Vamp4 (Vesicle-associated membrane protein 4) in Mus musculus [O70480]

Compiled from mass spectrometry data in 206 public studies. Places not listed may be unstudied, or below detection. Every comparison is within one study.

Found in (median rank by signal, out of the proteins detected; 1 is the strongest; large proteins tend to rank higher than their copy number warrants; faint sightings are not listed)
- dorsal root ganglion [rank 1100 of 7900 (3 studies, 980 to 3200)]
- forebrain excitatory neurons [rank 1000 of 4700 (1 study)]
- hippocampal CA pyramidal cell layer [rank 1300 of 3800 (1 study)]
- dentate gyrus granule cell layer [rank 1300 of 3700 (1 study)]
- olfactory bulb [rank 1600 of 5200 (2 studies, 1200 to 2000)]
- cultured microglia [rank 2000 of 7000 (1 study)]
- IMG microglial cells [rank 2100 of 7700 (2 studies, 1900 to 2200)]
- splenic red pulp macrophages [rank 1900 of 6400 (1 study)]
- oocytes [rank 1500 of 3700 (3 studies, 1400 to 3400)]
- late 2-cell embryo [rank 1900 of 5200 (2 studies, 1800 to 1900)]
- hepatocytes [rank 1900 of 5300 (2 studies, 1800 to 2000)]
- mammary xenograft tumor (Homo sapiens with Mus musculus) [rank 2400 of 8100 (1 study)]
- spinal cord stem cell cultures [rank 2500 of 7700 (1 study)]
- bone marrow neutrophils [rank 1700 of 3400 (1 study)]
- late 1-cell embryo [rank 2100 of 5200 (2 studies, 2100 to 2200)]
- MII oocytes [rank 2100 of 5200 (2 studies)]
- pancreatic islets [rank 2600 of 7200 (4 studies, 1800 to 3700)]
- RAW264.7 cells (Mus musculus with Streptococcus suis) [rank 1600 of 2800 (1 study)]
- bone marrow-derived dendritic cells [rank 1700 of 3200 (1 study)]
- cerebral cortex [rank 2600 of 6800 (5 studies, 1800 to 4300)]
- round spermatids [rank 2500 of 6100 (2 studies, 1900 to 3100)]
- RAW264.7 cells [rank 2300 of 5300 (3 studies, 2200 to 2400)]
- Neuro-2a cells [rank 2700 of 7200 (2 studies, 1700 to 3700)]
- hematopoietic progenitor cells [rank 2600 of 6600 (1 study)]
- hepatoma cells [rank 3000 of 8600 (1 study)]
- hypothalamus [rank 2700 of 6700 (4 studies, 2000 to 3600)]
- liver [rank 2500 of 5700 (18 studies, middle half 1700 to 3600)]
- E0771 cells [rank 2600 of 6000 (1 study)]
- J774A.1 cells [rank 2600 of 5900 (1 study)]
- macrophages [rank 2600 of 5500 (2 studies, 1400 to 3700)]
- immortalized bone marrow-derived macrophages [rank 2800 of 6300 (1 study)]
- primary neurons [rank 3500 of 9200 (1 study)]
- BV-2 cells [rank 2900 of 6200 (3 studies, 1400 to 3700)]
- spinal cord macrophages [rank 3300 of 8400 (1 study)]
- Y1 cells [rank 2100 of 3400 (1 study)]
- microglia [rank 3000 of 6700 (6 studies, 2000 to 5600)]
- pancreatic cancer cells [rank 3100 of 7100 (1 study)]
- MIN6 cells [rank 2000 of 3000 (1 study)]
- brain endothelial cells [rank 2700 of 4900 (2 studies, 2500 to 3000)]
- astrocytes [rank 3200 of 6800 (2 studies, 3000 to 3400)]
- spermatocytes [rank 3200 of 7000 (1 study)]
- neural retina [rank 3100 of 6200 (2 studies, 2900 to 3200)]
- neural stem cells [rank 2500 of 4000 (3 studies, 2200 to 4800)]
- alveolar macrophages [rank 2500 of 4000 (1 study)]
- inhibitory forebrain neurons [rank 2400 of 3800 (1 study)]
- fibroblasts [rank 3600 of 7900 (1 study)]
- osteoclasts [rank 2300 of 3400 (1 study)]
- striatum [rank 3300 of 6500 (3 studies, 2000 to 5000)]
- testis [rank 2900 of 5200 (7 studies, 1900 to 5700)]
- cerebellum [rank 3400 of 6600 (5 studies, 2100 to 4500)]
- retina [rank 3100 of 5400 (6 studies, 1700 to 4800)]
- hippocampal neurons [rank 3600 of 7300 (2 studies, 3300 to 3900)]
- peritoneal macrophages [rank 3500 of 6800 (1 study)]
- BMA3.1A7 cells [rank 3200 of 5500 (1 study)]
- MH22a cells [rank 3500 of 6300 (1 study)]
- embryonic fibroblasts [rank 3900 of 7700 (7 studies, 2600 to 4800)]
- brain [rank 3500 of 6300 (20 studies, middle half 2700 to 4100)]
- CD8+ T cells [rank 3700 of 7000 (6 studies, 3000 to 4300)]
- cortical neurons (Mus musculus with West Nile virus) [rank 3100 of 4800 (1 study)]
- mini-oocytes [rank 3500 of 6000 (1 study)]
- cortical neurons [rank 3600 of 6500 (4 studies, 2000 to 4200)]
- CD4+ T cells [rank 3600 of 6600 (4 studies, 2800 to 4300)]
- MutuDC cells [rank 3700 of 6400 (1 study)]
- dentate gyrus [rank 3200 of 4700 (1 study)]
- small cell lung cancer cells [rank 3500 of 5700 (1 study)]
- cortex [rank 3700 of 6700 (1 study)]
- hippocampus [rank 3800 of 6800 (10 studies, middle half 3100 to 4500)]
- pancreas [rank 4000 of 7400 (2 studies, 3700 to 4300)]
- lung tumor [rank 3100 of 4400 (1 study)]
- spermatogonia [rank 3600 of 5900 (2 studies, 2800 to 4400)]
- gonadal white adipocytes [rank 4100 of 7600 (1 study)]
- peritoneal exudate cells [rank 3300 of 4700 (1 study)]
- cancer-associated fibroblasts [rank 3600 of 5500 (1 study)]
- MEF cells [rank 3500 of 5100 (1 study)]
- NIH-3T3 cells [rank 4100 of 6800 (1 study)]
- Hepa 1-6 cells [rank 4400 of 7800 (1 study)]
- paw skin [rank 4200 of 6900 (2 studies, 3400 to 5000)]
- γδT17 cells [rank 4000 of 6100 (1 study)]
- B cells [rank 4000 of 6000 (1 study)]
- pluripotent stem cells [rank 4300 of 7000 (1 study)]
- kidney [rank 4400 of 7400 (3 studies, 3600 to 6600)]
- tenocytes [rank 4100 of 6200 (1 study)]
- somites [rank 4500 of 7500 (1 study)]
- bone marrow-derived macrophages [rank 4200 of 6300 (4 studies, 3100 to 4300)]
- colon epithelium (Mus musculus with Citrobacter rodentium) [rank 4300 of 6300 (1 study)]
- anterior presomitic mesoderm [rank 4700 of 7500 (1 study)]
- lymph node T cells [rank 4600 of 7000 (1 study)]
- posterior presomitic mesoderm [rank 4800 of 7400 (1 study)]
- colon epithelial cells [rank 4800 of 7300 (2 studies, 4600 to 5000)]
- ovary [rank 5000 of 7900 (1 study)]
- intestinal epithelial cells [rank 4800 of 7300 (1 study)]
- spleen [rank 5100 of 8200 (4 studies, 3700 to 6000)]
- blood progenitor cells [rank 5200 of 8300 (1 study)]
- Th2 cells [rank 4800 of 7100 (1 study)]
- forebrain [rank 5200 of 7600 (1 study)]
- intestine [rank 5300 of 7800 (2 studies, 5200 to 5400)]
- kidney glomerulus [rank 5700 of 8800 (1 study)]
- thalamus [rank 5700 of 8800 (1 study)]

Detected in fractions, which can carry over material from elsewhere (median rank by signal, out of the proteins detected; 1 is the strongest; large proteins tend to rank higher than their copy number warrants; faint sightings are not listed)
- RAW264.7 cells, phagosomes [rank 420 of 2800 (1 study)]
- cortical neuron soma, soma [rank 750 of 5800 (1 study)]
- bone marrow-derived dendritic cells, phagosomes [rank 550 of 2300 (1 study)]
- inferior colliculus, synaptosome-enriched P2 fraction [rank 1100 of 4700 (1 study)]
- brain microvessels, microvascular fragments [rank 2100 of 9100 (1 study)]

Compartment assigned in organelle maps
- plasma membrane (UniProt gives Golgi) [cortical neurons]

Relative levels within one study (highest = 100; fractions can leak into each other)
- brain 100, liver 98, kidney 45
- late 2-cell embryo 100, late 1-cell embryo 85, 4-cell embryo 82, MII oocytes 82, down to blastocyst 30
- BV-2 cells 100, cultured microglia 74, microglia 39
- brain 100, kidney 50, liver 45
- dorsal root ganglion 100, dorsal spinal cord 40, paw skin 17, sciatic nerve 9

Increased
- B cells purified from lymph nodes of adult C57BL/6 mice | anti-CD40 (40 h) vs naive | 2.2× (n=3)
- membrane fraction of bone marrow cells from INR leukemic mice co-cultured with bone marrow endothelial cells | Compound 27 Elovl1 inhibitor (7 days) vs vehicle | 1.7× (n=3)
- mouse embryonic stem cell-derived gastruloids | 72 h vs 0 h | quantified only in 72 h (n=3)
- mouse embryonic stem cell-derived gastruloids | 96 h vs 0 h | quantified only in 96 h (n=3)
- liver of male C57BL/6 mice | CCl4 vs olive oil control | 1.5× (n=3)
- cultured primary mouse mast cells | IL-4 vs untreated | 1.5× (n=4)
- cultured primary mouse mast cells | IgE and IL-4 vs untreated | 1.6× (n=4)
- oocytes isolated from mouse ovaries | postnatal day 10 vs day 5 | 1.5× (n=6)
- spleen of C57BL/6J mice | 4 weeks vs 1 week of age | 1.5× (n=10)

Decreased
- mouse oocytes and preimplantation embryos | 8-cell embryo vs 4-cell embryo | 1.5× (n=3)
- primary B cells from mouse lymph nodes | activated vs naive | 1.6× (n=3)
- CD19+ B cells sorted from lymph nodes of adult C57BL/6 mice | LPS and IL-4 (24 h) vs naive | 1.7× (n=3)
- mouse embryonic fibroblasts and early iPSC colonies during reprogramming with Yamanaka factors | day 3 vs day 0 of reprogramming, CYLD-deficient | 2.8× (n=3)
- immortalized bone-marrow-derived macrophages from mice | Pam3CSK4 (100 ng/mL, 6 h) vs untreated | 2.2× (n=3)
- immortalized bone-marrow-derived macrophages from mice | transfected Kdo2-lipid A (1 ng/mL, 24 h) vs untreated | quantified only in Untreated (n=3)
- immortalized bone-marrow-derived macrophages from mice | Pam3CSK4 priming then transfected Kdo2-lipid A vs untreated | 2.3× (n=3)
- liver of male C57BL/6 mice | NPLC0393 vs no NPLC0393, both with CCl4 | 1.5× (n=3)
- mouse embryonic fibroblast (MEF) cells | osmotic stress (sucrose 450 mosm/L, 24 h) vs control medium, both mock transfected | 1.8× (n=5)
- mouse NIH-3T3 fibroblasts | valinomycin vs vehicle | quantified only in DMSO control (n=3)
- primary hepatocytes isolated from liver of adult male C57BL/6NTac mice and 2D-cultured vs liver of adult male C57BL/6NTac mice | 24 h 2D culture of primary hepatocytes vs whole liver | 4.2× (n=8)
- phagosomes isolated from RAW264.7 mouse macrophages | IFN-γ activation vs resting | 3.4× (n=3)
- sorted male germ cells from mouse testis | round spermatids vs late diplotene spermatocytes | 1.6× (n=3)
- sciatic nerve of C57BL/6J mice | 14-week-old vs 4-week-old females | 1.8× (n=3)
- synaptosomes from brains of C57BL/6J mice | Vamp4 knockout vs wild type | quantified only in Wild type (n=5)

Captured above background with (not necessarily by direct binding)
- acyl-biotin exchange pull-downs from immortalized mouse bone marrow-derived macrophages | hydroxylamine-treated vs no-hydroxylamine control, untreated cells | quantified only in untreated HA+ (n=3)
- acyl-biotin exchange pull-downs from immortalized mouse bone marrow-derived macrophages | hydroxylamine-treated vs no-hydroxylamine control, LPS-stimulated cells | quantified only in LPS HA+ (n=3)
- probe-labelled protein pull-downs from mouse PDA530 Met pancreatic cancer cells overexpressing ZDHHC20 | ZDHHC20 Y181G vs wild-type ZDHHC20, both with C18-Bz palmitate probe | quantified only in Y181G ZDHHC20 (n=4)

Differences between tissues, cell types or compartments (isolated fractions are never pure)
- Mus musculus synaptic membranes | cerebellum vs hippocampus, males | 1.8× lower (n=4)
- Mus musculus | dorsal spinal cord vs dorsal root ganglia | 2.2× lower (n=6)
- Mus musculus | kidney vs brain | 2.2× lower (n=2)
- Mus musculus | kidney vs brain | 2× lower (n=2)
- Mus musculus nuclear extract | kidney vs liver, ZT4 | 2.2× higher (n=3)
- Mus musculus | liver vs brain | 2.2× lower (n=2)

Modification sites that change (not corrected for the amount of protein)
- S30 phosphorylation (O70480): mouse 3T3-L1 adipocytes differentiated in culture | chronic insulin vs untreated, both insulin-stimulated | 1.6× higher (n=4)
- S88 phosphorylation (O70480): mouse Ba/F3 pro-B cells expressing JAK2 | JAK2 V617F vs wild-type JAK2, both untreated | 2.2× higher (n=4)
- S88 phosphorylation (O70480): mouse Ba/F3 pro-B cells expressing JAK2 | EPO vs untreated, wild-type JAK2 | 1.9× higher (n=4)
- S88 and/or S90 phosphorylation (O70480): mouse 3T3-L1 adipocytes differentiated in culture | TNF vs untreated, both insulin-stimulated | 1.6× higher (n=4)
- S90 phosphorylation (O70480): mouse Ba/F3 pro-B cells expressing JAK2 | JAK2 V617F vs wild-type JAK2, both untreated | 2.9× higher (n=4)
- S90 phosphorylation (O70480): mouse Ba/F3 pro-B cells expressing JAK2 | EPO vs untreated, wild-type JAK2 | 2.5× higher (n=4)